Gallus gallus Complex I-30kD (NDUFS3)

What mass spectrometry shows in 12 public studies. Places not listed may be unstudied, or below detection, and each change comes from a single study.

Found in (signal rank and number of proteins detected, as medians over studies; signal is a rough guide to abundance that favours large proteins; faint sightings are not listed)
brain  no. 690 of 6300 (1 study)
liver  no. 540 of 3300 (2 studies, 410 to 670)
DT40 cells  no. 950 of 5100 (2 studies, 860 to 1000)
chondrogenic micromass culture  no. 1300 of 5900 (1 study)
breast muscle  no. 620 of 1300 (1 study)
midbrain  no. 1900 of 5800 (1 study)
embryonic fibroblasts  no. 1500 of 2300 (1 study)
bursa of Fabricius (Gallus gallus with Reticuloendotheliosis virus)  no. 3400 of 5600 (1 study)

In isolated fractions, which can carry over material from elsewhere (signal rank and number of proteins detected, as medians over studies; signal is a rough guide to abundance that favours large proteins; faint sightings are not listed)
pectoralis major muscle, sarcoplasmic reticulum  no. 170 of 1700 (1 study)

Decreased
day 15 vs day 1 of chondrogenic culture, in chondrogenic micromass cultures from chicken embryonic limb bud chondroprogenitor cells: 1.5× (n=3)

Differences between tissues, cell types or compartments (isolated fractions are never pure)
migrasomes (trypsin) vs cell body, in Gallus gallus embryo cells: 2.5× higher (n=2)